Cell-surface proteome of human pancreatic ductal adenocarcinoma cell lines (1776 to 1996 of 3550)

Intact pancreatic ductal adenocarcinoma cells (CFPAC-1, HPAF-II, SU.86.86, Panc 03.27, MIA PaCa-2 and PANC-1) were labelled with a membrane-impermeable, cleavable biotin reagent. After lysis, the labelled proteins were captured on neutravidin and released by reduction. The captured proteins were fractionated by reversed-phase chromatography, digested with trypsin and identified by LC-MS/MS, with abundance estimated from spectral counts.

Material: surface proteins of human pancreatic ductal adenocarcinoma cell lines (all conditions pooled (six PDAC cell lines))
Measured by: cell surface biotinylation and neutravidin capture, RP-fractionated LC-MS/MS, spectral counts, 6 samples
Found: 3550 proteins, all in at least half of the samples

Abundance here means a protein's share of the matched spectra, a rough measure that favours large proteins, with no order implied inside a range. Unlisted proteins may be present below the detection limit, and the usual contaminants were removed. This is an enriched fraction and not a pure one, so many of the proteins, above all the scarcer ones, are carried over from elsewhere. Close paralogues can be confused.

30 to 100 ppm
symbol	name
ACOT9	Acyl-coenzyme A thioesterase 9, mitochondrial
ACTR1B	Beta-centractin
ADPRS	ADP-ribosylhydrolase ARH3
ADSS2	Adenylosuccinate synthetase isozyme 2
AGPAT2	1-acyl-sn-glycerol-3-phosphate acyltransferase beta
AGPAT5	1-acyl-sn-glycerol-3-phosphate acyltransferase epsilon
AK3	GTP:AMP phosphotransferase AK3, mitochondrial
AKR7A2	Aflatoxin B1 aldehyde reductase member 2
ALDH3A1	Aldehyde dehydrogenase, dimeric NADP-preferring
ALG5	Dolichyl-phosphate beta-glucosyltransferase
APOOL	MICOS complex subunit MIC27
ARFGAP2	ADP-ribosylation factor GTPase-activating protein 2
ASAH1	Isoform of Q13510, Acid ceramidase
ATP2A3	Sarcoplasmic/endoplasmic reticulum calcium ATPase 3
ATP5MF	ATP synthase F(0) complex subunit f, mitochondrial
BAG5	BAG family molecular chaperone regulator 5
BAK1	Bcl-2 homologous antagonist/killer
BCCIP	BRCA2 and CDKN1A-interacting protein
BDH1	D-beta-hydroxybutyrate dehydrogenase, mitochondrial
BOP1	Ribosome biogenesis protein BOP1
BTN3A2	Butyrophilin subfamily 3 member A2
BTN3A3	Butyrophilin subfamily 3 member A3
C6orf132	Uncharacterized protein C6orf132
C8orf82	UPF0598 protein C8orf82
CCAR1	Cell division cycle and apoptosis regulator protein 1
CCDC6	Coiled-coil domain-containing protein 6
CCDC97	Coiled-coil domain-containing protein 97
CCN2	CCN family member 2
CCNK	Cyclin-K
CD151	CD151 antigen
CD99	Isoform of P14209, CD99 antigen
CDK1	Cyclin-dependent kinase 1
CFH	Complement factor H
CGN	Cingulin
CHAMP1	Chromosome alignment-maintaining phosphoprotein 1
CHLSN	Protein cholesin
COPS5	COP9 signalosome complex subunit 5
COX6A1	Cytochrome c oxidase subunit 6A1, mitochondrial
CUL3	Cullin-3
CUL5	Cullin-5
CYB5R1	NADH-cytochrome b5 reductase 1
CZIB	CXXC motif containing zinc binding protein
DDX46	Probable ATP-dependent RNA helicase DDX46
DMBT1	Scavenger receptor cysteine-rich domain-containing protein DMBT1
DNAJB6	DnaJ homolog subfamily B member 6
DNAJC7	DnaJ homolog subfamily C member 7
DOCK5	Dedicator of cytokinesis protein 5
DPF2	Zinc finger protein ubi-d4
DPY19L1	Isoform of Q2PZI1, Probable C-mannosyltransferase DPY19L1
EFHD2	EF-hand domain-containing protein D2
EHBP1L1	EH domain-binding protein 1-like protein 1
EIF1B	Eukaryotic translation initiation factor 1b
EIF2A	Eukaryotic translation initiation factor 2A
EIF2B5	Translation initiation factor eIF2B subunit epsilon
EIF4E	Eukaryotic translation initiation factor 4E
ELOC	Elongin-C
ENPP1	Ectonucleotide pyrophosphatase/phosphodiesterase family member 1
ERG28	Ergosterol biosynthetic protein 28 homolog
FAM50A	Protein FAM50A
FN3KRP	Ketosamine-3-kinase
FXR1	RNA-binding protein FXR1
GET4	Golgi to ER traffic protein 4 homolog
GLRX5	Glutaredoxin-related protein 5, mitochondrial
GLUL	Glutamine synthetase
GNPDA1	Glucosamine-6-phosphate deaminase 1
GNPNAT1	Glucosamine 6-phosphate N-acetyltransferase
GPR107	Protein GPR107
GPS1	COP9 signalosome complex subunit 1
GPX4	Phospholipid hydroperoxide glutathione peroxidase GPX4
GRB7	Growth factor receptor-bound protein 7
HDAC2	Histone deacetylase 2
HFE	Hereditary hemochromatosis protein
HMGA2	High mobility group protein HMGI-C
HNRNPH3	Heterogeneous nuclear ribonucleoprotein H3
HS1BP3	HCLS1-binding protein 3
HSPA14	Heat shock 70 kDa protein 14
IDI1	Isopentenyl-diphosphate Delta-isomerase 1
IFIT5	Interferon-induced protein with tetratricopeptide repeats 5
IKBKG	NF-kappa-B essential modulator
IL18	Interleukin-18
IPO11	Importin-11
IVD	Isovaleryl-CoA dehydrogenase, mitochondrial
IWS1	Protein IWS1 homolog
KLF16	Krueppel-like factor 16
KLF5	Krueppel-like factor 5
KLK6	Kallikrein-6
LEMD3	Inner nuclear membrane protein Man1
LMF2	Lipase maturation factor 2
LNPK	Endoplasmic reticulum junction formation protein lunapark
LRATD2	Protein LRATD2
LYPLA2	Acyl-protein thioesterase 2
MAP1S	Microtubule-associated protein 1S
MAPK3	Mitogen-activated protein kinase 3
MCM7	DNA replication licensing factor MCM7
MED15	Mediator of RNA polymerase II transcription subunit 15
MIA2	Melanoma inhibitory activity protein 2
MICA	MHC class I polypeptide-related sequence A
MMP7	Matrilysin
MMS19	MMS19 nucleotide excision repair protein homolog
MOSPD2	Motile sperm domain-containing protein 2
MRPL54	Large ribosomal subunit protein mL54
MRPS11	Small ribosomal subunit protein uS11m
MRPS22	Small ribosomal subunit protein mS22
MTCH1	Mitochondrial carrier homolog 1
MTHFD2	Bifunctional methylenetetrahydrofolate dehydrogenase/cyclohydrolase, mitochondrial
MTHFS	5-formyltetrahydrofolate cyclo-ligase
MYADM	Myeloid-associated differentiation marker
NACA4P	Putative nascent polypeptide-associated complex subunit alpha-like protein
NAE1	NEDD8-activating enzyme E1 regulatory subunit
NCOR2	Nuclear receptor corepressor 2
NDUFA2	NADH dehydrogenase [ubiquinone] 1 alpha subcomplex subunit 2
NDUFB1	NADH dehydrogenase [ubiquinone] 1 beta subcomplex subunit 1
NDUFS2	NADH dehydrogenase [ubiquinone] iron-sulfur protein 2, mitochondrial
NDUFS7	NADH dehydrogenase [ubiquinone] iron-sulfur protein 7, mitochondrial
NECTIN1	Nectin-1
NELFA	Negative elongation factor A
NIFK	MKI67 FHA domain-interacting nucleolar phosphoprotein
NNT	NAD(P) transhydrogenase, mitochondrial
NOTCH1	Neurogenic locus notch homolog protein 1
NUCB2	Nucleobindin-2
NUDT4	Diphosphoinositol polyphosphate phosphohydrolase 2
OAS2	2'-5'-oligoadenylate synthase 2
OGA	Protein O-GlcNAcase
ORC3	Origin recognition complex subunit 3
OS9	Protein OS-9
PALM2AKAP2	PALM2-AKAP2 fusion protein
PAPSS2	Bifunctional 3'-phosphoadenosine 5'-phosphosulfate synthase 2
PARVA	Alpha-parvin
PCDH7	Protocadherin-7
PDHA1	Pyruvate dehydrogenase E1 component subunit alpha, somatic form, mitochondrial
PDHX	Pyruvate dehydrogenase protein X component, mitochondrial
PIN4	Peptidyl-prolyl cis-trans isomerase NIMA-interacting 4
PIR	Pirin
PLEK2	Pleckstrin-2
PLRG1	Pleiotropic regulator 1
PMPCB	Mitochondrial-processing peptidase subunit beta
PNN	Pinin
PPCS	Phosphopantothenate--cysteine ligase
PPP1R7	Protein phosphatase 1 regulatory subunit 7
PPP2R1B	Serine/threonine-protein phosphatase 2A 65 kDa regulatory subunit A beta isoform
PRDX4	Peroxiredoxin-4
PRKAG1	5'-AMP-activated protein kinase subunit gamma-1
PRNP	Major prion protein
PSMD10	26S proteasome non-ATPase regulatory subunit 10
PSMG1	Proteasome assembly chaperone 1
PTGES2	Prostaglandin E synthase 2
RAB34	Ras-related protein Rab-34, isoform NARR
RAB43	Ras-related protein Rab-43
RAB5B	Ras-related protein Rab-5B
RARRES1	Retinoic acid receptor responder protein 1
RBMS2	RNA-binding motif, single-stranded-interacting protein 2
RETREG3	Reticulophagy regulator 3
RPA1	Replication protein A 70 kDa DNA-binding subunit
RPA3	Replication protein A 14 kDa subunit
RPRD1B	Regulation of nuclear pre-mRNA domain-containing protein 1B
RUFY1	RUN and FYVE domain-containing protein 1
S100P	Protein S100-P
SAP30BP	SAP30-binding protein
SEC23A	Protein transport protein Sec23A
SEMA7A	Semaphorin-7A
SERPINE2	Glia-derived nexin
SFXN3	Sideroflexin-3
SIRPA	Tyrosine-protein phosphatase non-receptor type substrate 1
SLC25A12	Electrogenic aspartate/glutamate antiporter SLC25A12, mitochondrial
SLC25A22	Mitochondrial glutamate carrier 1
SLC30A1	Proton-coupled zinc antiporter SLC30A1
SLC39A7	Zinc transporter SLC39A7
SLTM	SAFB-like transcription modulator
SLX9	Ribosome biogenesis protein SLX9 homolog
SMARCC1	SWI/SNF complex subunit SMARCC1
SNX2	Sorting nexin-2
SNX6	Sorting nexin-6
SOD1	Superoxide dismutase [Cu-Zn]
SQLE	Squalene monooxygenase
SRC	Proto-oncogene tyrosine-protein kinase Src
SRI	Sorcin
SRP72	Signal recognition particle subunit SRP72
SRSF4	Serine/arginine-rich splicing factor 4
SSR1	Translocon-associated protein subunit alpha
STK39	STE20/SPS1-related proline-alanine-rich protein kinase
STOM	Stomatin
STUB1	E3 ubiquitin-protein ligase CHIP
STX3	Syntaxin-3
STX4	Syntaxin-4
STXBP2	Syntaxin-binding protein 2
STXBP3	Syntaxin-binding protein 3
SUPV3L1	ATP-dependent RNA helicase SUPV3L1, mitochondrial
SWAP70	Switch-associated protein 70
TACO1	Translational activator of cytochrome c oxidase 1
TAF15	TATA-binding protein-associated factor 2N
TBC1D2	TBC1 domain family member 2A
THOC6	THO complex subunit 6
THOP1	Thimet oligopeptidase
TIGAR	Fructose-2,6-bisphosphatase TIGAR
TIMM44	Mitochondrial import inner membrane translocase subunit TIM44
TINAGL1	Tubulointerstitial nephritis antigen-like
TMEM109	Voltage-gated monoatomic cation channel TMEM109
TNFRSF21	Tumor necrosis factor receptor superfamily member 21
TNPO2	Transportin-2
TRIP13	Pachytene checkpoint protein 2 homolog
TRMT6	tRNA (adenine(58)-N(1))-methyltransferase non-catalytic subunit TRM6
TRPV2	Transient receptor potential cation channel subfamily V member 2
TSPAN15	Tetraspanin-15
TTN	Titin
TXLNA	Alpha-taxilin
TYMP	Thymidine phosphorylase
UBAP2	Ubiquitin-associated protein 2
UCHL3	Ubiquitin carboxyl-terminal hydrolase isozyme L3
UFM1	Ubiquitin-fold modifier 1
ULBP2	UL16-binding protein 2
UNC45A	Protein unc-45 homolog A
UQCRB	Cytochrome b-c1 complex subunit 7
UQCRQ	Cytochrome b-c1 complex subunit 8
USE1	Vesicle transport protein USE1
VPS4B	Vacuolar protein sorting-associated protein 4B
WASHC5	WASH complex subunit 5
WDR33	pre-mRNA 3' end processing protein WDR33
WFS1	Wolframin
YIF1A	Protein YIF1A
ZC3H15	Zinc finger CCCH domain-containing protein 15
ZNF207	BUB3-interacting and GLEBS motif-containing protein ZNF207